**ATP5F1B (ATP synthase subunit beta, mitochondrial), Equus caballus**

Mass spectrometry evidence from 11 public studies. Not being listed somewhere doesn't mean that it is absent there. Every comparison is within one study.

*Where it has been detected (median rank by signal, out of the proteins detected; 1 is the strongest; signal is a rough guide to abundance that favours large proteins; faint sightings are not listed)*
- left atrium: #13 of 2800 (2 studies, 6 to 20)
- right atrium: #15 of 3000 (1 study)
- sperm: #4 of 190 (2 studies)
- left ventricle: #15 of 2700 (1 study)
- superficial digital flexor tendon: #79 of 4600 (1 study)
- myofibroblasts: #69 of 3200 (1 study)
- common digital extensor tendon: #77 of 3800 (1 study)
- deep digital flexor tendon: #94 of 3900 (1 study)
- endometrium: #78 of 2000 (1 study)
- dental pulp: #52 of 880 (1 study)
- yolk sac fluid: #51 of 660 (1 study)
- articular cartilage: #330 of 3000 (1 study)

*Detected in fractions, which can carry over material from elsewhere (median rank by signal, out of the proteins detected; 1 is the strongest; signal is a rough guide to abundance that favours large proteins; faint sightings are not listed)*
- superficial digital flexor tendon, interfascicular matrix: #95 of 370 (1 study)